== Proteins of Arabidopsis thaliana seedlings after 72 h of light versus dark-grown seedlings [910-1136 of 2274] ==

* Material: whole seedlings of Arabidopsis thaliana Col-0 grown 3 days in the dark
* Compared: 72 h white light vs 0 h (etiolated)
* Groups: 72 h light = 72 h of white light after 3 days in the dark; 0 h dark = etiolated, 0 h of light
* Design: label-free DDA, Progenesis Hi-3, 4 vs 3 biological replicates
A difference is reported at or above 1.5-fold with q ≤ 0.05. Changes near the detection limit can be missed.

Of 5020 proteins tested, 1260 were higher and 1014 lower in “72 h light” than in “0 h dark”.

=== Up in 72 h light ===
* At4g21660 (Spliceosome associated protein-like) [AT4G21660]: 4.4-fold
* SHM2 (Serine hydroxymethyltransferase 2, mitochondrial) [Q94C74]: 4.4-fold
* FLU (Protein FLUORESCENT IN BLUE LIGHT, chloroplastic) [Q940U6]: 4.4-fold
* rps3 (Small ribosomal subunit protein uS3c) [P56798]: 4.4-fold
* AT1G45201.1: 4.4-fold
* HEMB1 (Delta-aminolevulinic acid dehydratase 1, chloroplastic) [Q9SFH9]: 4.4-fold
* OVA5 (Lysine--tRNA ligase, chloroplastic/mitochondrial) [Q9LJE2]: 4.4-fold
* BAG4 (BAG family molecular chaperone regulator 4) [Q8RX71]: 4.4-fold
* AT1G15140.1: 4.4-fold
* FTSHI4 (Probable inactive ATP-dependent zinc metalloprotease FTSHI 4, chloroplastic) [F4KF14]: 4.4-fold
* BRR2A/BRR2B (DExH-box ATP-dependent RNA helicase DExH12) [Q9SYP1]: 4.4-fold
* LHCA5 (Photosystem I chlorophyll a/b-binding protein 5, chloroplastic) [Q9C639]: 4.3-fold
* NTRC (NADPH-dependent thioredoxin reductase 3) [O22229]: 4.3-fold
* At1g62780 (Dimethylallyl, adenosine tRNA methylthiotransferase) [AT1G62780]: 4.3-fold
* CCD4 (Probable carotenoid cleavage dioxygenase 4, chloroplastic) [O49675]: 4.3-fold
* GDCST (Aminomethyltransferase, mitochondrial) [O65396]: 4.3-fold
* PPL1 (PsbP-like protein 1, chloroplastic) [P82538]: 4.3-fold
* CPN60B4 (Chaperonin 60 subunit beta 4, chloroplastic) [Q9C667]: 4.3-fold
* FTRA2 (Ferredoxin-thioredoxin reductase subunit A2, chloroplastic) [Q8LBP6]: 4.3-fold
* HOL1 (Thiocyanate methyltransferase 1) [Q0WP12]: 4.3-fold
* rpoC1 (DNA-directed RNA polymerase subunit beta') [P56763]: 4.3-fold
* At3g46630 (Uncharacterized protein) [AT3G46630]: 4.3-fold
* RPL29 (Large ribosomal subunit protein uL29c) [Q9FJP3]: 4.3-fold
* HSP70-6 (Heat shock 70 kDa protein 6, chloroplastic) [Q9STW6]: 4.3-fold
* STR10 (Rhodanese-like domain-containing protein 10) [Q9SR92]: 4.2-fold
* AMI1 (Amidase 1) [Q9FR37]: 4.2-fold
* At5g03900 (Uncharacterized protein At5g03900, chloroplastic) [Q8GW20]: 4.2-fold
* At1g01080 (RNA-binding (RRM/RBD/RNP motifs) family protein) [AT1G01080]: 4.2-fold
* FTSZ2-1 (Cell division protein FtsZ homolog 2-1, chloroplastic) [O82533]: 4.2-fold
* PETs (Polyprotein of EF-Ts, chloroplastic) [Q9SZD6]: 4.2-fold
* RPS17 (Small ribosomal subunit protein uS17c) [P16180]: 4.2-fold
* EGY2 (Probable zinc metalloprotease EGY2, chloroplastic) [Q9FFK3]: 4.1-fold
* At2g36290 (Alpha/beta-Hydrolases superfamily protein) [AT2G36290]: 4.1-fold
* SS1 (Starch synthase 1, chloroplastic/amyloplastic) [Q9FNF2]: 4.1-fold
* PDX11 (Pyridoxal 5'-phosphate synthase subunit PDX1.1) [O80448]: 4.1-fold
* RPS1 (Small ribosomal subunit protein bS1c) [Q93VC7]: 4.1-fold
* At5g46420 (Uncharacterized protein At5g46420) [AT5G46420]: 4.1-fold
* EMB2768 (Tyrosine--tRNA ligase, chloroplastic/mitochondrial) [Q9M876]: 4.1-fold
* At3g49140 (Uncharacterized protein At3g49140) [Q0WMN5]: 4.1-fold
* NADK2 (NAD kinase 2, chloroplastic) [Q9C5W3]: 4.1-fold
* CP33 (RNA-binding protein CP33, chloroplastic) [Q39061]: 4.1-fold
* NDC1 (Alternative NAD(P)H-ubiquinone oxidoreductase C1, chloroplastic/mitochondrial) [Q8GXR9]: 4.1-fold
* At1g02475 (Polyketide cyclase/dehydrase and lipid transport superfamily protein) [AT1G02475]: 4.1-fold
* At4g33760 (Aspartate--tRNA ligase, chloroplastic/mitochondrial) [F4JJT9]: 4.1-fold
* DHS1 (Phospho-2-dehydro-3-deoxyheptonate aldolase 1, chloroplastic) [P29976]: 4.1-fold
* At1g54780 (UPF0603 protein At1g54780, chloroplastic) [Q9ZVL6]: 4.1-fold
* At2g43945 (Cysteine sulfinate desulfinase/cysteine desulfurase and related enzymes) [AT2G43945]: 4.1-fold
* AT5G42760.1: 4-fold
* FKBP16-3 (Peptidyl-prolyl cis-trans isomerase FKBP16-3, chloroplastic) [O22870]: 4-fold
* At5g27390 (PsbP C-terminal domain-containing protein) [AT5G27390]: 4-fold
* AKHSDH2 (Bifunctional aspartokinase/homoserine dehydrogenase 2, chloroplastic) [O81852]: 4-fold
* AT3G27160.1: 4-fold
* AT3G04260.1: 4-fold
* AAF (Senescence-associated protein AAF, chloroplastic) [Q9C8Y4]: 4-fold
* GSL-OH (Probable 2-oxoacid dependent dioxygenase) [Q9SKK4]: 4-fold
* EMB2761 (Threonine--tRNA ligase, chloroplastic/mitochondrial 2) [F4IFC5]: 4-fold
* FFC (Signal recognition particle subunit SRP54, chloroplastic) [P37107]: 4-fold
* PAP12 (Probable plastid-lipid-associated protein 12, chloroplastic) [Q8LAP6]: 4-fold
* AT3G59870.1: 4-fold
* DEGP7 (Protease Do-like 7) [Q8RY22]: 4-fold
* RPL9 (Large ribosomal subunit protein bL9c) [P25864]: 4-fold
* CLPR3 (ATP-dependent Clp protease proteolytic subunit-related protein 3, chloroplastic) [Q8L770]: 4-fold
* CRRSP38 (Cysteine-rich repeat secretory protein 38) [Q9LRJ9]: 4-fold
* At1g16270 (Putative Ser/Thr protein kinase) [AT1G16270]: 4-fold
* LACS9 (Long chain acyl-CoA synthetase 9, chloroplastic) [Q9CAP8]: 4-fold
* AT1G56050.1: 4-fold
* At4g29590 (S-adenosyl-L-methionine-dependent methyltransferases superfamily protein) [AT4G29590]: 4-fold
* At4g09750 (NAD(P)-binding Rossmann-fold superfamily protein) [AT4G09750]: 3.9-fold
* NOL (Chlorophyll(ide) b reductase NOL, chloroplastic) [Q8LEU3]: 3.9-fold
* ASN2 (Asparagine synthetase [glutamine-hydrolyzing] 2) [Q9LV77]: 3.9-fold
* PORC (Protochlorophyllide reductase C, chloroplastic) [O48741]: 3.9-fold
* At4g01883 (Coenzyme Q-binding protein COQ10 START domain-containing protein) [AT4G01883]: 3.9-fold
* CAO (Signal recognition particle 43 kDa protein, chloroplastic) [O22265]: 3.9-fold
* PER32 (Peroxidase 32) [Q9LHB9]: 3.9-fold
* ABCI8/ABCI9 (Iron-sulfur cluster assembly SufBD family protein ABCI8, chloroplastic) [Q9ZS97]: 3.9-fold
* GDH1 (Glycine cleavage system H protein 1, mitochondrial) [P25855]: 3.9-fold
* At1g07700 (Thioredoxin-like 4, chloroplastic) [Q9C5C5]: 3.9-fold
* B''BETA/B''GAMMA (Serine/threonine protein phosphatase 2A regulatory subunit B''beta) [Q5QIT3]: 3.9-fold
* At5g20130 ((thale cress) hypothetical protein) [AT5G20130]: 3.9-fold
* FER3 (Ferritin-3, chloroplastic) [Q9LYN2]: 3.9-fold
* At1g62850 (Class I peptide chain release factor) [AT1G62850]: 3.8-fold
* MLP423 (MLP-like protein 423) [Q93VR4]: 3.8-fold
* CTPA2 (Carboxyl-terminal-processing peptidase 2, chloroplastic) [O23614]: 3.8-fold
* HOZ (Non-canonical heme oxygenase HOZ, chloroplastic) [Q8LDU1]: 3.8-fold
* At4g34920 (Phosphatidylinositol-specific phospholipase C X domain-containing protein) [AT4G34920]: 3.8-fold
* DHS2 (Phospho-2-dehydro-3-deoxyheptonate aldolase 2, chloroplastic) [Q00218]: 3.8-fold
* FSD1 (Superoxide dismutase [Fe] 1, chloroplastic) [P21276]: 3.8-fold
* At2g42690 (Phospholipase A1-IIdelta) [Q9SJI7]: 3.8-fold
* At2g35260 (CAAX prenyl protease 2/Lysostaphin resistance protein A-like domain-containing protein) [AT2G35260]: 3.8-fold
* RPS13 (Small ribosomal subunit protein uS13c) [P42732]: 3.8-fold
* PTC52 (Protochlorophyllide-dependent translocon component 52, chloroplastic) [Q8W496]: 3.8-fold
* MSRB1 (Peptide methionine sulfoxide reductase B1, chloroplastic) [Q9C8M2]: 3.8-fold
* ASA1 (Anthranilate synthase alpha subunit 1, chloroplastic) [P32068]: 3.8-fold
* At5g38660 (Uncharacterized protein At5g38660) [AT5G38660]: 3.8-fold
* SS4 (Probable starch synthase 4, chloroplastic/amyloplastic) [Q0WVX5]: 3.8-fold
* At1g56190 (Phosphoglycerate kinase 2, chloroplastic) [P50318]: 3.8-fold
* NPF2.10 (Protein NRT1/ PTR FAMILY 2.10) [Q944G5]: 3.8-fold
* At5g66470 (GTPase ERA-like, chloroplastic) [Q8VZ74]: 3.8-fold
* ISPH (4-hydroxy-3-methylbut-2-enyl diphosphate reductase, chloroplastic) [Q94B35]: 3.8-fold
* HHL1 (Protein HHL1, chloroplastic) [Q8LDL0]: 3.8-fold
* APS1 (Glucose-1-phosphate adenylyltransferase small subunit, chloroplastic) [P55228]: 3.7-fold
* SKL1 (Probable inactive shikimate kinase like 1, chloroplastic) [Q9LW20]: 3.7-fold
* WHY1 (Single-stranded DNA-binding protein WHY1, chloroplastic) [Q9M9S3]: 3.7-fold
* PI4KA1 (Phosphatidylinositol 4-kinase alpha 1) [Q9SXA1]: 3.7-fold
* KEA1 (K(+) efflux antiporter 1, chloroplastic) [Q9ZTZ7]: 3.7-fold
* ELI5 (Phenylacetaldehyde synthase) [Q8RY79]: 3.7-fold
* GER3 (Germin-like protein subfamily 3 member 3) [P94072]: 3.7-fold
* GATB (Glutamyl-tRNA(Gln) amidotransferase subunit B, chloroplastic/mitochondrial) [Q9FV81]: 3.7-fold
* At3g20680 ((thale cress) hypothetical protein) [AT3G20680]: 3.7-fold
* At5g59540/At5g43440/At5g59530 (1-aminocyclopropane-1-carboxylate oxidase homolog 12) [Q9LTH7]: 3.7-fold
* OVA7 (Serine--tRNA ligase, chloroplastic/mitochondrial) [Q8RWT8]: 3.7-fold
* UPP (Uracil phosphoribosyltransferase, chloroplastic) [Q9M336]: 3.7-fold
* GATA (Glutamyl-tRNA(Gln) amidotransferase subunit A, chloroplastic/mitochondrial) [Q9LI77]: 3.7-fold
* FER4 (Ferritin-4, chloroplastic) [Q9S756]: 3.6-fold

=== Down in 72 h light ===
* SDRA (Short-chain dehydrogenase/reductase SDRA) [Q9S9W2]: 2.3-fold
* At2g30930 (Expressed protein) [AT2G30930]: 2.3-fold
* At2g23120 (Expressed protein) [AT2G23120]: 2.3-fold
* CWINV6 (Beta-fructofuranosidase, insoluble isoenzyme CWINV6) [Q8W4S6]: 2.3-fold
* At5g14450 (GDSL esterase/lipase At5g14450) [Q9LY84]: 2.3-fold
* AAO4 (Aldehyde oxidase 4) [Q7G191]: 2.3-fold
* TIM9 (Mitochondrial import inner membrane translocase subunit TIM9) [Q9XGX9]: 2.3-fold
* RD19A (Cysteine protease RD19A) [P43296]: 2.3-fold
* MAP65-6 (65-kDa microtubule-associated protein 6) [Q9SIS3]: 2.3-fold
* NIFS1 (Cysteine desulfurase, mitochondrial) [O49543]: 2.3-fold
* BZIP30 (bZIP transcription factor 30) [Q9SIG8]: 2.3-fold
* ACCT2 (Acetyl-CoA acetyltransferase 2) [Q8S4Y1]: 2.3-fold
* LRR-RLK/PBL4/PBL18/… (Probable leucine-rich repeat receptor-like serine/threonine-protein kinase At3g14840) [C0LGN2]: 2.3-fold
* HERK1/At5g59700/At4g39110/… (Receptor-like protein kinase HERK 1) [Q9LX66]: 2.3-fold
* GSNAP (Gamma-soluble NSF attachment protein) [Q9SPE5]: 2.3-fold
* IQD31 (Protein IQ-DOMAIN 31) [Q8L4D8]: 2.3-fold
* AT5G17910.1: 2.3-fold
* At2g24290 (Expressed protein) [AT2G24290]: 2.3-fold
* BGLU19 (Beta-glucosidase 19) [Q9LIF9]: 2.3-fold
* At2g34930 (Disease resistance family protein / LRR family protein) [AT2G34930]: 2.3-fold
* At2g21270 ((thale cress) hypothetical protein) [AT2G21270]: 2.3-fold
* SRFR1 (Suppressor of RPS4-RLD 1) [F4JS25]: 2.3-fold
* APF2 (Aspartyl protease family protein 2) [Q9LNJ3]: 2.3-fold
* CYS4 (Cysteine proteinase inhibitor 4) [Q84WT8]: 2.3-fold
* At1g55265 (Uncharacterized protein) [AT1G55265]: 2.3-fold
* At5g13030 (Selenoprotein O) [AT5G13030]: 2.3-fold
* GULLO5/GULLO6 (L-gulonolactone oxidase 5) [O81030]: 2.3-fold
* RABF2A (Ras-related protein RABF2a) [P31582]: 2.3-fold
* VPS45 (Vacuolar protein sorting-associated protein 45 homolog) [O49048]: 2.2-fold
* RAD23D (Ubiquitin receptor RAD23d) [Q84L30]: 2.2-fold
* OEP61 (Outer envelope protein 61) [B7ZWR6]: 2.2-fold
* At5g14790 (TOG domain-containing protein) [AT5G14790]: 2.2-fold
* PUX9 (Plant UBX domain-containing protein 9) [Q4V3D3]: 2.2-fold
* NRPB6A (DNA-directed RNA polymerases II, IV and V subunit 6A) [Q9FJ98]: 2.2-fold
* At2g24280 (Alpha/beta-Hydrolases superfamily protein) [AT2G24280]: 2.2-fold
* VTE4 (Tocopherol O-methyltransferase, chloroplastic) [Q9ZSK1]: 2.2-fold
* AT4G29520.1: 2.2-fold
* UMK3 (UMP-CMP kinase 3) [O04905]: 2.2-fold
* At1g09390 (GDSL esterase/lipase At1g09390) [O80522]: 2.2-fold
* KDSB (3-deoxy-manno-octulosonate cytidylyltransferase, mitochondrial) [Q9C920]: 2.2-fold
* At1g14940 (Bet v I/Major latex protein domain-containing protein) [AT1G14940]: 2.2-fold
* PYR1 (Abscisic acid receptor PYR1) [O49686]: 2.2-fold
* HOP3 (Hsp70-Hsp90 organizing protein 3) [Q9STH1]: 2.2-fold
* CHY1 (3-hydroxyisobutyryl-CoA hydrolase 1) [Q9LKJ1]: 2.2-fold
* PAP85 (Vicilin-like seed storage protein At3g22640) [Q9LUJ7]: 2.2-fold
* At4g36680 (Small ribosomal subunit protein mL103 (rPPR7)) [Q9M065]: 2.2-fold
* APA2 (Aspartic proteinase A2) [Q8VYL3]: 2.2-fold
* SEC3A (Exocyst complex component SEC3A) [Q9SX85]: 2.2-fold
* CYP57 (Peptidyl-prolyl cis-trans isomerase CYP57) [Q6Q152]: 2.2-fold
* At2g38580 (Mitochondrial ATP synthase D chain-related protein) [AT2G38580]: 2.2-fold
* At5g65910 (BSD domain-containing protein) [AT5G65910]: 2.2-fold
* MSR1 (Protein MANNAN SYNTHESIS-RELATED 1) [Q9LU40]: 2.2-fold
* GSTT1/GSTT2/GSTT3 (Glutathione S-transferase T1) [Q9ZRT5]: 2.2-fold
* MEE23 (Monolignol oxidoreductase AtBBE-like 15) [O64743]: 2.2-fold
* XTH23 (Probable xyloglucan endotransglucosylase/hydrolase protein 23) [Q38910]: 2.2-fold
* At3g56060 (Glucose-methanol-choline oxidoreductase N-terminal domain-containing protein) [AT3G56060]: 2.2-fold
* At5g61820 (Stress up-regulated Nod 19 protein) [AT5G61820]: 2.2-fold
* At5g44380/At5g44400/FOX4 (Berberine bridge enzyme-like 24) [Q9FKV0]: 2.2-fold
* JAL20 (Jacalin-related lectin 20) [O80998]: 2.2-fold
* RHIP1 (RGS1-HXK1-interacting protein 1) [Q84K90]: 2.2-fold
* At3g55600 (At3g55600) [AT3G55600]: 2.2-fold
* CHMP1A (ESCRT-related protein CHMP1A) [Q8LE58]: 2.2-fold
* At5g12110 (Elongation factor 1-beta 1) [Q84WM9]: 2.2-fold
* At1g62020 (Coatomer subunit alpha-1) [Q94A40]: 2.2-fold
* CYP18-3 (Peptidyl-prolyl cis-trans isomerase CYP18-3) [P34790]: 2.2-fold
* At2g46140 (Desiccation-related protein At2g46140) [O82355]: 2.2-fold
* ChlADR1 (NADPH-dependent aldehyde reductase 1, chloroplastic) [Q9FZ42]: 2.2-fold
* At1g05720 (Selenoprotein F) [AT1G05720]: 2.2-fold
* At3g12260 (NADH dehydrogenase [ubiquinone] 1 alpha subcomplex subunit 6) [Q9LHI0]: 2.2-fold
* RPS27AA (Ubiquitin-ribosomal protein eS31z fusion protein) [P59271]: 2.2-fold
* RUB1/RUB2/UBQ12/… (Ubiquitin-NEDD8-like protein RUB1) [Q9SHE7]: 2.2-fold
* GPX8 (Probable glutathione peroxidase 8) [Q8LBU2]: 2.2-fold
* At1g23750 (F5O8.30 protein) [AT1G23750]: 2.2-fold
* TMK1/TMK2 (Receptor protein kinase TMK1) [P43298]: 2.1-fold
* NPSN13 (Novel plant SNARE 13) [Q9LRP1]: 2.1-fold
* PP2AB2 (Serine/threonine protein phosphatase 2A 55 kDa regulatory subunit B beta isoform) [Q39247]: 2.1-fold
* AT5G08580.1: 2.1-fold
* At4g08690 ((thale cress) hypothetical protein) [AT4G08690]: 2.1-fold
* GSTU26 (Glutathione S-transferase U26) [Q9SHH8]: 2.1-fold
* At5g10740 (Probable protein phosphatase 2C 69) [Q8LAY8]: 2.1-fold
* SPT6 (Transcription elongation factor SPT6 homolog) [A8MS85]: 2.1-fold
* At5g58005 (Cytochrome c oxidase, subunit Vib family protein) [AT5G58005]: 2.1-fold
* At3g10020 (Plant/protein) [AT3G10020]: 2.1-fold
* At3g04830 (ER membrane protein complex subunit 2) [AT3G04830]: 2.1-fold
* LSM2 (Sm-like protein LSM2) [Q1H595]: 2.1-fold
* At1g71070 (At1g71070/F23N20_6) [AT1G71070]: 2.1-fold
* CYTB5-B (Cytochrome b5 isoform B) [O48845]: 2.1-fold
* MFP2 (Peroxisomal fatty acid beta-oxidation multifunctional protein MFP2) [Q9ZPI5]: 2.1-fold
* XCP2 (Cysteine protease XCP2) [Q9LM66]: 2.1-fold
* COBL7 (COBRA-like protein 7) [Q8GZ17]: 2.1-fold
* PIN3 (Auxin efflux carrier component 3) [Q9S7Z8]: 2.1-fold
* GLCNAC1PUT2 (UDP-N-acetylglucosamine diphosphorylase 2) [O64765]: 2.1-fold
* SUN1 (SUN domain-containing protein 1) [Q9FF75]: 2.1-fold
* UBP6 (Ubiquitin carboxyl-terminal hydrolase 6) [Q949Y0]: 2.1-fold
* ARD3 (Acireductone dioxygenase 3) [Q8W108]: 2.1-fold
* SAC7 (Phosphoinositide phosphatase SAC7) [Q9C5G5]: 2.1-fold
* BON2 (Protein BONZAI 2) [Q5S1W2]: 2.1-fold
* At1g74320 (Probable choline kinase 2) [Q8L518]: 2.1-fold
* RGP1 (UDP-arabinopyranose mutase 1) [Q9SRT9]: 2.1-fold
* At2g16860 (Pre-mRNA-splicing factor SYF2) [AT2G16860]: 2.1-fold
* REM19 (B3 domain-containing protein REM19) [Q9XIB5]: 2.1-fold
* LRR1 (Leucine-rich repeat protein 1) [Q9FPJ5]: 2.1-fold
* At5g14240 (Uncharacterized protein At5g14240) [AT5G14240]: 2.1-fold
* UGE1 (Bifunctional UDP-glucose 4-epimerase and UDP-xylose 4-epimerase 1) [Q42605]: 2.1-fold
* LIGB (Extradiol ring-cleavage dioxygenase) [Q949R4]: 2.1-fold
* TOL5 (TOM1-like protein 5) [Q9FFQ0]: 2.1-fold
* MAP65-2 (65-kDa microtubule-associated protein 2) [Q8LEG3]: 2.1-fold
* At4g26965 (NADH dehydrogenase [ubiquinone] 1 alpha subcomplex subunit 12) [AT4G26965]: 2.1-fold
* GRH1 (GRR1-like protein 1) [Q9ZR12]: 2.1-fold
* SAM2 (S-adenosylmethionine synthase 2) [P17562]: 2.1-fold
* C/VIF1 (Cell wall / vacuolar inhibitor of fructosidase 1) [F4HWQ8]: 2.1-fold
* CLC-A (Chloride channel protein CLC-a) [P92941]: 2.1-fold
* At4g12590 (ER membrane protein complex subunit 3) [AT4G12590]: 2.1-fold